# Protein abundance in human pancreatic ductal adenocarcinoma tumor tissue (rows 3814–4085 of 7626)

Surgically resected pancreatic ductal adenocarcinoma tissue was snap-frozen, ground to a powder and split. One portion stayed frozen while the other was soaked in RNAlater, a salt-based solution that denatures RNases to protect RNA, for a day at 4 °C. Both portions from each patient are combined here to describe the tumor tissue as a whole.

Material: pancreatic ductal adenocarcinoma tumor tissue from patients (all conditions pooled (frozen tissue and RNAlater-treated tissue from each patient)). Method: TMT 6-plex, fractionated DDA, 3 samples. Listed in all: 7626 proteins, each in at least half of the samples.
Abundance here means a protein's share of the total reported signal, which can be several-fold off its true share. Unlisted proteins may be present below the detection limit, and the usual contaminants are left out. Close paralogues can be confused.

3814. Double-stranded RNA-specific editase 1 (ADARB1) [P78563] — 25 ppm
3815. Protein canopy homolog 4 (CNPY4) [Q8N129] — 25 ppm
3816. Calcium-independent phospholipase A2-gamma (PNPLA8) [Q9NP80] — 25 ppm
3817. PCI domain-containing protein 2 (PCID2) [Q5JVF3] — 25 ppm
3818. Secretory carrier-associated membrane protein 4 (SCAMP4) [Q969E2] — 25 ppm
3819. Thioredoxin-like protein 4A (TXNL4A) [P83876] — 25 ppm
3820. Inactive ubiquitin thioesterase OTULINL (OTULINL) [Q9NUU6] — 25 ppm
3821. Oxysterol-binding protein-related protein 11 (OSBPL11) [Q9BXB4] — 25 ppm
3822. Fermitin family homolog 1 (FERMT1) [Q9BQL6] — 25 ppm
3823. DNA methyltransferase 1-associated protein 1 (DMAP1) [Q9NPF5] — 25 ppm
3824. Large ribosomal subunit protein mL39 (MRPL39) [Q9NYK5] — 25 ppm
3825. Probable non-functional immunoglobulin kappa variable 2D-24 (IGKV2D-24/IGKV2-24) [A0A075B6R9] — 25 ppm
3826. Carabin (TBC1D10C) [Q8IV04] — 25 ppm
3827. Receptor-interacting serine/threonine-protein kinase 1 (RIPK1) [Q13546] — 25 ppm
3828. Oxysterol-binding protein-related protein 1 (OSBPL1A) [Q9BXW6] — 25 ppm
3829. A-kinase anchor protein 8 (AKAP8) [O43823] — 25 ppm
3830. COMM domain-containing protein 7 (COMMD7) [Q86VX2] — 25 ppm
3831. Large ribosomal subunit protein uL29m (MRPL47) [Q9HD33] — 25 ppm
3832. Rho guanine nucleotide exchange factor 18 (ARHGEF18) [Q6ZSZ5] — 25 ppm
3833. Putative ribosomal protein eL39-like 5 (RPL39P5/RPL39) [Q59GN2] — 25 ppm
3834. Synaptogyrin-2 (SYNGR2) [O43760] — 25 ppm
3835. Ensconsin (MAP7) [Q14244] — 25 ppm
3836. Heat shock protein beta-8 (HSPB8) [Q9UJY1] — 25 ppm
3837. Deoxyribonuclease-2-alpha (DNASE2) [O00115] — 25 ppm
3838. Serine/threonine-protein kinase 38 (STK38) [Q15208] — 25 ppm
3839. Zinc finger protein ZPR1 (ZPR1) [O75312] — 25 ppm
3840. Trafficking protein particle complex subunit 1 (TRAPPC1) [Q9Y5R8] — 25 ppm
3841. Leucine-rich repeat serine/threonine-protein kinase 2 (LRRK2) [Q5S007] — 25 ppm
3842. GTPase IMAP family member 1 (GIMAP1) [Q8WWP7] — 25 ppm
3843. Delta(14)-sterol reductase TM7SF2 (TM7SF2) [O76062] — 25 ppm
3844. Immunoglobulin lambda variable 9-49 (IGLV9-49) [A0A0B4J1Y8] — 25 ppm
3845. Acyl-CoA:lysophosphatidylglycerol acyltransferase 1 (LPGAT1) [Q92604] — 25 ppm
3846. N-alpha-acetyltransferase 25, NatB auxiliary subunit (NAA25) [Q14CX7] — 25 ppm
3847. WD repeat domain phosphoinositide-interacting protein 2 (WIPI2) [Q9Y4P8] — 25 ppm
3848. Mitochondrial Rho GTPase 2 (RHOT2) [Q8IXI1] — 25 ppm
3849. Syntaxin-18 (STX18) [Q9P2W9] — 25 ppm
3850. Protein pelota homolog (PELO) [Q9BRX2] — 25 ppm
3851. Bcl-2-related ovarian killer protein (BOK) [Q9UMX3] — 25 ppm
3852. Ferry endosomal RAB5 effector complex subunit 3 (FERRY3) [Q9NQ89] — 25 ppm
3853. Protein phosphatase Slingshot homolog 3 (SSH3) [Q8TE77] — 25 ppm
3854. Spermatid perinuclear RNA-binding protein (STRBP) [Q96SI9] — 25 ppm
3855. 1-phosphatidylinositol 4,5-bisphosphate phosphodiesterase beta-1 (PLCB1) [Q9NQ66] — 25 ppm
3856. Fructose-1,6-bisphosphatase isozyme 2 (FBP2) [O00757] — 25 ppm
3857. Guanine nucleotide-binding protein G(I)/G(S)/G(O) subunit gamma-2 (GNG2) [P59768] — 25 ppm
3858. Serine/threonine-protein kinase TAO3 (TAOK3) [Q9H2K8] — 24 ppm
3859. Ubiquitin conjugation factor E4 B (UBE4B) [O95155] — 24 ppm
3860. Maleylacetoacetate isomerase (GSTZ1) [O43708] — 24 ppm
3861. Mediator of RNA polymerase II transcription subunit 24 (MED24) [O75448] — 24 ppm
3862. Zinc finger CCCH domain-containing protein 11A (ZC3H11A) [O75152] — 24 ppm
3863. DmX-like protein 2 (DMXL2) [Q8TDJ6] — 24 ppm
3864. Proteoglycan 3 (PRG3) [Q9Y2Y8] — 24 ppm
3865. Guanylate-binding protein 5 (GBP5) [Q96PP8] — 24 ppm
3866. Cotranscriptional regulator ARB2A (ARB2A) [Q8WUF8] — 24 ppm
3867. AMP deaminase 3 (AMPD3) [Q01432] — 24 ppm
3868. Protein wntless homolog (WLS) [Q5T9L3] — 24 ppm
3869. Mitochondrial peptide methionine sulfoxide reductase (MSRA) [Q9UJ68] — 24 ppm
3870. V-set and immunoglobulin domain-containing protein 4 (VSIG4) [Q9Y279] — 24 ppm
3871. Guanylate kinase (GUK1) [Q16774] — 24 ppm
3872. Tissue-type plasminogen activator (PLAT) [P00750] — 24 ppm
3873. Tetraspanin-15 (TSPAN15) [O95858] — 24 ppm
3874. Solute carrier family 12 member 7 (SLC12A7) [Q9Y666] — 24 ppm
3875. ADAMTS-like protein 2 (ADAMTSL2) [Q86TH1] — 24 ppm
3876. Mitochondrial fission factor (MFF) [Q9GZY8] — 24 ppm
3877. Vesicle-associated membrane protein 7 (VAMP7) [P51809] — 24 ppm
3878. Importin-8 (IPO8) [O15397] — 24 ppm
3879. Mini-chromosome maintenance complex-binding protein (MCMBP) [Q9BTE3] — 24 ppm
3880. Pseudouridylate synthase TRUB1 (TRUB1) [Q8WWH5] — 24 ppm
3881. Bifunctional UDP-N-acetylglucosamine 2-epimerase/N-acetylmannosamine kinase (GNE) [Q9Y223] — 24 ppm
3882. Putative phospholipase B-like 2 (PLBD2) [Q8NHP8] — 24 ppm
3883. COUP transcription factor 2 (NR2F2) [P24468] — 24 ppm
3884. CD302 antigen (CD302) [Q8IX05] — 24 ppm
3885. Striatin-interacting protein 1 (STRIP1) [Q5VSL9] — 24 ppm
3886. Serine/arginine-rich splicing factor 11 (SRSF11) [Q05519] — 24 ppm
3887. Annexin A9 (ANXA9) [O76027] — 24 ppm
3888. Misshapen-like kinase 1 (MINK1) [Q8N4C8] — 24 ppm
3889. Caspase-8 (CASP8) [Q14790] — 24 ppm
3890. Actin-binding LIM protein 3 (ABLIM3) [O94929] — 24 ppm
3891. Reticulophagy regulator 3 (RETREG3) [Q86VR2] — 24 ppm
3892. FHF complex subunit HOOK interacting protein 2A (FHIP2A) [Q5W0V3] — 24 ppm
3893. TraB domain-containing protein (TRABD) [Q9H4I3] — 24 ppm
3894. Neuron navigator 1 (NAV1) [Q8NEY1] — 24 ppm
3895. TNF receptor-associated factor 2 (TRAF2) [Q12933] — 24 ppm
3896. Runt-related transcription factor 2 (RUNX2) [Q13950] — 24 ppm
3897. DNA-directed RNA polymerase III subunit RPC1 (POLR3A) [O14802] — 24 ppm
3898. Cytosolic Fe-S cluster assembly factor NUBP2 (NUBP2) [Q9Y5Y2] — 24 ppm
3899. Exosome complex component CSL4 (EXOSC1) [Q9Y3B2] — 24 ppm
3900. Disks large homolog 3 (DLG3) [Q92796] — 24 ppm
3901. Renin receptor (ATP6AP2) [O75787] — 24 ppm
3902. Protein PRRC2A (PRRC2A) [P48634] — 24 ppm
3903. Neural cell adhesion molecule L1 (L1CAM) [P32004] — 24 ppm
3904. Probable cytosolic iron-sulfur protein assembly protein CIAO1 (CIAO1) [O76071] — 24 ppm
3905. Selenoprotein M (SELENOM) [Q8WWX9] — 24 ppm
3906. F-box only protein 2 (FBXO2) [Q9UK22] — 24 ppm
3907. Disintegrin and metalloproteinase domain-containing protein 9 (ADAM9) [Q13443] — 24 ppm
3908. G protein-coupled receptor kinase 6 (GRK6) [P43250] — 24 ppm
3909. WD repeat-containing protein 43 (WDR43) [Q15061] — 24 ppm
3910. Large ribosomal subunit protein uL13m (MRPL13) [Q9BYD1] — 24 ppm
3911. SURP and G-patch domain-containing protein 2 (SUGP2) [Q8IX01] — 24 ppm
3912. Dynactin subunit 6 (DCTN6) [O00399] — 24 ppm
3913. Zinc transporter SLC39A7 (SLC39A7) [Q92504] — 24 ppm
3914. Coagulation factor XI (F11) [P03951] — 24 ppm
3915. Spermatogenesis-defective protein 39 homolog (VIPAS39) [Q9H9C1] — 24 ppm
3916. Inter-alpha-trypsin inhibitor heavy chain H5 (ITIH5) [Q86UX2] — 24 ppm
3917. Syntaxin-6 (STX6) [O43752] — 24 ppm
3918. Spectrin beta chain, non-erythrocytic 2 (SPTBN2) [O15020] — 24 ppm
3919. Large ribosomal subunit protein mL45 (MRPL45) [Q9BRJ2] — 24 ppm
3920. Endoplasmic reticulum membrane protein complex subunit 7 (EMC7) [Q9NPA0] — 24 ppm
3921. Golgi phosphoprotein 3-like (GOLPH3L) [Q9H4A5] — 24 ppm
3922. Nucleolar complex protein 3 homolog (NOC3L) [Q8WTT2] — 24 ppm
3923. Exosome complex component 10 (EXOSC10) [Q01780] — 24 ppm
3924. Pleckstrin homology-like domain family B member 2 (PHLDB2) [Q86SQ0] — 24 ppm
3925. A disintegrin and metalloproteinase with thrombospondin motifs 12 (ADAMTS12) [P58397] — 24 ppm
3926. Rho guanine nucleotide exchange factor 10-like protein (ARHGEF10L) [Q9HCE6] — 24 ppm
3927. Interferon regulatory factor 5 (IRF5) [Q13568] — 24 ppm
3928. Volume-regulated anion channel subunit LRRC8A (LRRC8A) [Q8IWT6] — 24 ppm
3929. c-Myc-binding protein (MYCBP) [Q99417] — 24 ppm
3930. Peptidyl-prolyl cis-trans isomerase FKBP14 (FKBP14) [Q9NWM8] — 24 ppm
3931. Mitotic spindle assembly checkpoint protein MAD1 (MAD1L1) [Q9Y6D9] — 24 ppm
3932. Elongator complex protein 2 (ELP2) [Q6IA86] — 23 ppm
3933. Inhibin beta A chain (INHBA) [P08476] — 23 ppm
3934. DNA replication licensing factor MCM7 (MCM7) [P33993] — 23 ppm
3935. Beta-1,3-glucosyltransferase (B3GLCT) [Q6Y288] — 23 ppm
3936. mRNA (2'-O-methyladenosine-N(6)-)-methyltransferase (PCIF1) [Q9H4Z3] — 23 ppm
3937. Exopolyphosphatase PRUNE1 (PRUNE1) [Q86TP1] — 23 ppm
3938. Secretory carrier-associated membrane protein 2 (SCAMP2) [O15127] — 23 ppm
3939. Integrator complex subunit 4 (INTS4) [Q96HW7] — 23 ppm
3940. Acylphosphatase-2 (ACYP2) [P14621] — 23 ppm
3941. Lipid scramblase CLPTM1L (CLPTM1L) [Q96KA5] — 23 ppm
3942. Midasin (MDN1) [Q9NU22] — 23 ppm
3943. Acetyl-coenzyme A synthetase, cytoplasmic (ACSS2) [Q9NR19] — 23 ppm
3944. Ras-related protein Rab-25 (RAB25) [P57735] — 23 ppm
3945. M-phase phosphoprotein 8 (MPHOSPH8) [Q99549] — 23 ppm
3946. Protein BUD31 homolog (BUD31) [P41223] — 23 ppm
3947. Methylglutaconyl-CoA hydratase, mitochondrial (AUH) [Q13825] — 23 ppm
3948. 26S proteasome non-ATPase regulatory subunit 10 (PSMD10) [O75832] — 23 ppm
3949. Putative WAS protein family homolog 3 (WASH3P/WASH2P/WASHC1/…) [C4AMC7] — 23 ppm
3950. Transmembrane protein with metallophosphoesterase domain (TMPPE) [Q6ZT21] — 23 ppm
3951. Exosome complex component RRP45 (EXOSC9) [Q06265] — 23 ppm
3952. Butyrophilin subfamily 3 member A3 (BTN3A3) [O00478] — 23 ppm
3953. Type-1 angiotensin II receptor-associated protein (AGTRAP) [Q6RW13] — 23 ppm
3954. Tumor necrosis factor receptor superfamily member 6 (FAS) [P25445] — 23 ppm
3955. Collagen alpha-2(XI) chain (COL11A2) [P13942] — 23 ppm
3956. Roundabout homolog 1 (ROBO1) [Q9Y6N7] — 23 ppm
3957. Pogo transposable element with ZNF domain (POGZ) [Q7Z3K3] — 23 ppm
3958. Neuronal growth regulator 1 (NEGR1) [Q7Z3B1] — 23 ppm
3959. Serine protease HTRA2, mitochondrial (HTRA2) [O43464] — 23 ppm
3960. Methionine-R-sulfoxide reductase B3 (MSRB3) [Q8IXL7] — 23 ppm
3961. Ganglioside-induced differentiation-associated protein 1 (GDAP1) [Q8TB36] — 23 ppm
3962. Proline-rich protein PRCC (PRCC) [Q92733] — 23 ppm
3963. DNA dC->dU-editing enzyme APOBEC-3C (APOBEC3C) [Q9NRW3] — 23 ppm
3964. GTPase IMAP family member 5 (GIMAP5) [Q96F15] — 23 ppm
3965. RNA-binding protein 5 (RBM5) [P52756] — 23 ppm
3966. Breakpoint cluster region protein (BCR) [P11274] — 23 ppm
3967. Mitotic interactor and substrate of PLK1 (MISP) [Q8IVT2] — 23 ppm
3968. DNA-directed RNA polymerase II subunit RPB7 (POLR2G) [P62487] — 23 ppm
3969. COMM domain-containing protein 2 (COMMD2) [Q86X83] — 23 ppm
3970. Proteasome activator complex subunit 4 (PSME4) [Q14997] — 23 ppm
3971. SH3 domain-binding glutamic acid-rich-like protein 2 (SH3BGRL2) [Q9UJC5] — 23 ppm
3972. Man(5)GlcNAc(2)-PP-dolichol translocation protein RFT1 (RFT1) [Q96AA3] — 23 ppm
3973. Calcium load-activated calcium channel (TMCO1) [Q9UM00] — 23 ppm
3974. Son of sevenless homolog 1 (SOS1) [Q07889] — 23 ppm
3975. High mobility group protein B3 (HMGB3) [O15347] — 23 ppm
3976. DNA fragmentation factor subunit alpha (DFFA) [O00273] — 23 ppm
3977. ATP-binding cassette sub-family D member 1 (ABCD1) [P33897] — 23 ppm
3978. Small ribosomal subunit protein eS4, Y isoform 1 (RPS4Y1) [P22090] — 23 ppm
3979. L-aminoadipate-semialdehyde dehydrogenase-phosphopantetheinyl transferase (AASDHPPT) [Q9NRN7] — 23 ppm
3980. Holocytochrome c-type synthase (HCCS) [P53701] — 23 ppm
3981. Sorting nexin-29 (SNX29) [Q8TEQ0] — 23 ppm
3982. Chondroitin sulfate proteoglycan 4 (CSPG4) [Q6UVK1] — 23 ppm
3983. TBC1 domain family member 17 (TBC1D17) [Q9HA65] — 23 ppm
3984. ADP-ribose glycohydrolase MACROD1 (MACROD1) [Q9BQ69] — 23 ppm
3985. RNA-binding protein 34 (RBM34) [P42696] — 23 ppm
3986. Transcription factor Sp1 (SP1) [P08047] — 23 ppm
3987. tRNA (guanine(37)-N(1))-methyltransferase (TRMT5) [Q32P41] — 23 ppm
3988. Phospholipid scramblase 3 (PLSCR3) [Q9NRY6] — 23 ppm
3989. Phosducin-like protein 3 (PDCL3) [Q9H2J4] — 23 ppm
3990. TATA-binding protein-associated factor 172 (BTAF1) [O14981] — 23 ppm
3991. Lariat debranching enzyme (DBR1) [Q9UK59] — 23 ppm
3992. HLA class II histocompatibility antigen, DM alpha chain (HLA-DMA) [P28067] — 23 ppm
3993. RNA-binding protein 42 (RBM42) [Q9BTD8] — 23 ppm
3994. Tax1-binding protein 3 (TAX1BP3) [O14907] — 23 ppm
3995. U3 small nucleolar RNA-associated protein 15 homolog (UTP15) [Q8TED0] — 23 ppm
3996. U6 snRNA-associated Sm-like protein LSm7 (LSM7) [Q9UK45] — 23 ppm
3997. Nonsense-mediated mRNA decay factor SMG8 (SMG8) [Q8ND04] — 23 ppm
3998. Collectin-11 (COLEC11) [Q9BWP8] — 23 ppm
3999. Uncharacterized protein C1orf198 (C1orf198) [Q9H425] — 23 ppm
4000. Ketosamine-3-kinase (FN3KRP) [Q9HA64] — 23 ppm
4001. Cohesin subunit SA-1 (STAG1) [Q8WVM7] — 23 ppm
4002. Septin-4 (SEPTIN4) [O43236] — 23 ppm
4003. Kinesin-like protein KIF2A (KIF2A) [O00139] — 23 ppm
4004. Suppressor of tumorigenicity 14 protein (ST14) [Q9Y5Y6] — 23 ppm
4005. Retinoblastoma-associated protein (RB1) [P06400] — 23 ppm
4006. F-actin-uncapping protein LRRC16A (CARMIL1) [Q5VZK9] — 23 ppm
4007. Signal transducer and activator of transcription 5A (STAT5A) [P42229] — 23 ppm
4008. PAX3- and PAX7-binding protein 1 (PAXBP1) [Q9Y5B6] — 23 ppm
4009. Cell adhesion molecule 1 (CADM1) [Q9BY67] — 22 ppm
4010. Protein Dr1 (DR1) [Q01658] — 22 ppm
4011. SHC-transforming protein 1 (SHC1) [P29353] — 22 ppm
4012. Dual specificity tyrosine-phosphorylation-regulated kinase 1A (DYRK1A/DYRK1B) [Q13627] — 22 ppm
4013. Monocarboxylate transporter 1 (SLC16A1) [P53985] — 22 ppm
4014. Dihydroorotate dehydrogenase (quinone), mitochondrial (DHODH) [Q02127] — 22 ppm
4015. Glycogen synthase kinase-3 beta (GSK3B) [P49841] — 22 ppm
4016. Ubiquitin-conjugating enzyme E2 K (UBE2K) [P61086] — 22 ppm
4017. Peroxisomal biogenesis factor 19 (PEX19/DCAF8) [P40855] — 22 ppm
4018. Large neutral amino acids transporter small subunit 2 (SLC7A8) [Q9UHI5] — 22 ppm
4019. Transmembrane protein 87B (TMEM87B) [Q96K49] — 22 ppm
4020. Rab GTPase-activating protein 1-like (RABGAP1L) [Q5R372] — 22 ppm
4021. Leukocyte surface antigen CD53 (CD53) [P19397] — 22 ppm
4022. F-box/WD repeat-containing protein 11 (FBXW11) [Q9UKB1] — 22 ppm
4023. Small ribosomal subunit protein mS34 (MRPS34) [P82930] — 22 ppm
4024. Fetuin-B (FETUB) [Q9UGM5] — 22 ppm
4025. Urokinase-type plasminogen activator (PLAU) [P00749] — 22 ppm
4026. Atrial natriuretic peptide receptor 3 (NPR3) [P17342] — 22 ppm
4027. Tropomodulin-2 (TMOD2) [Q9NZR1] — 22 ppm
4028. Polypeptide N-acetylgalactosaminyltransferase 5 (GALNT5) [Q7Z7M9] — 22 ppm
4029. Prominin-1 (PROM1) [O43490] — 22 ppm
4030. Inositol polyphosphate 1-phosphatase (INPP1) [P49441] — 22 ppm
4031. Serine/threonine-protein kinase D2 (PRKD2) [Q9BZL6] — 22 ppm
4032. PHD finger protein 3 (PHF3) [Q92576] — 22 ppm
4033. Anaphase-promoting complex subunit 7 (ANAPC7) [Q9UJX3] — 22 ppm
4034. Guanine nucleotide exchange factor MSS4 (RABIF) [P47224] — 22 ppm
4035. Zinc phosphodiesterase ELAC protein 2 (ELAC2) [Q9BQ52] — 22 ppm
4036. Transcriptional enhancer factor TEF-1 (TEAD1) [P28347] — 22 ppm
4037. Transforming growth factor beta activator LRRC32 (LRRC32) [Q14392] — 22 ppm
4038. Nucleolar protein 9 (NOP9) [Q86U38] — 22 ppm
4039. ProSAAS (PCSK1N) [Q9UHG2] — 22 ppm
4040. V-type proton ATPase 116 kDa subunit a 2 (ATP6V0A2) [Q9Y487] — 22 ppm
4041. Zinc finger Y-chromosomal protein (ZFY/ZFX) [P08048] — 22 ppm
4042. Deoxynucleotidyltransferase terminal-interacting protein 2 (DNTTIP2) [Q5QJE6] — 22 ppm
4043. Cingulin-like protein 1 (CGNL1) [Q0VF96] — 22 ppm
4044. Claudin-18 (CLDN18) [P56856] — 22 ppm
4045. Terminal uridylyltransferase 7 (TUT7) [Q5VYS8] — 22 ppm
4046. Prostaglandin reductase 2 (PTGR2) [Q8N8N7] — 22 ppm
4047. Chromobox protein homolog 8 (CBX8) [Q9HC52] — 22 ppm
4048. F-BAR and double SH3 domains protein 2 (FCHSD2) [O94868] — 22 ppm
4049. Protein kish-A (TMEM167A) [Q8TBQ9] — 22 ppm
4050. Mitogen-activated protein kinase 9 (MAPK9) [P45984] — 22 ppm
4051. Optic atrophy 3 protein (OPA3) [Q9H6K4] — 22 ppm
4052. Choline/ethanolaminephosphotransferase 1 (CEPT1) [Q9Y6K0] — 22 ppm
4053. Ribonuclease H2 subunit A (RNASEH2A) [O75792] — 22 ppm
4054. EH domain-binding protein 1 (EHBP1) [Q8NDI1] — 22 ppm
4055. D-glucuronyl C5-epimerase (GLCE) [O94923] — 22 ppm
4056. ATPase family gene 2 protein homolog A (AFG2A) [Q8NB90] — 22 ppm
4057. Dynein light chain Tctex-type 1 (DYNLT1) [P63172] — 22 ppm
4058. COMM domain-containing protein 5 (COMMD5) [Q9GZQ3] — 22 ppm
4059. Syntaxin-3 (STX3) [Q13277] — 22 ppm
4060. Serine/threonine-protein phosphatase 4 catalytic subunit (PPP4C) [P60510] — 22 ppm
4061. Spectrin beta chain, non-erythrocytic 4 (SPTBN4) [Q9H254] — 22 ppm
4062. Probable phospholipid-transporting ATPase IIA (ATP9A) [O75110] — 22 ppm
4063. Tripartite motif-containing protein 29 (TRIM29) [Q14134] — 22 ppm
4064. C-myc promoter-binding protein (DENND4A) [Q7Z401] — 22 ppm
4065. Myocardin-related transcription factor B (MRTFB) [Q9ULH7] — 22 ppm
4066. Transmembrane protein 192 (TMEM192) [Q8IY95] — 22 ppm
4067. Alpha-endosulfine (ENSA) [O43768] — 22 ppm
4068. DnaJ homolog subfamily C member 25 (DNAJC25) [Q9H1X3] — 22 ppm
4069. Neurogenic locus notch homolog protein 1 (NOTCH1) [P46531] — 22 ppm
4070. Golgi-associated kinase 1B (GASK1B) [Q6UWH4] — 22 ppm
4071. Alsin (ALS2) [Q96Q42] — 22 ppm
4072. NADH dehydrogenase [ubiquinone] 1 beta subcomplex subunit 8, mitochondrial (NDUFB8) [O95169] — 22 ppm
4073. Transmembrane and coiled-coil domain-containing protein 3 (TMCO3) [Q6UWJ1] — 22 ppm
4074. Ubiquinone biosynthesis monooxygenase COQ6, mitochondrial (COQ6) [Q9Y2Z9] — 22 ppm
4075. Phospholipid-transporting ATPase ABCA1 (ABCA1) [O95477] — 22 ppm
4076. COMM domain-containing protein 8 (COMMD8) [Q9NX08] — 22 ppm
4077. Leucine zipper putative tumor suppressor 1 (LZTS1) [Q9Y250] — 21 ppm
4078. Mast cell-expressed membrane protein 1 (MCEMP1) [Q8IX19] — 21 ppm
4079. Importin-11 (IPO11) [Q9UI26] — 21 ppm
4080. COP9 signalosome complex subunit 7b (COPS7B) [Q9H9Q2] — 21 ppm
4081. ATP-dependent translocase ABCB1 (ABCB1) [P08183] — 21 ppm
4082. Perilipin-2 (PLIN2) [Q99541] — 21 ppm
4083. Leukocyte-associated immunoglobulin-like receptor 1 (LAIR1) [Q6GTX8] — 21 ppm
4084. 2-iminobutanoate/2-iminopropanoate deaminase (RIDA) [P52758] — 21 ppm
4085. Evolutionarily conserved signaling intermediate in Toll pathway, mitochondrial (ECSIT) [Q9BQ95] — 21 ppm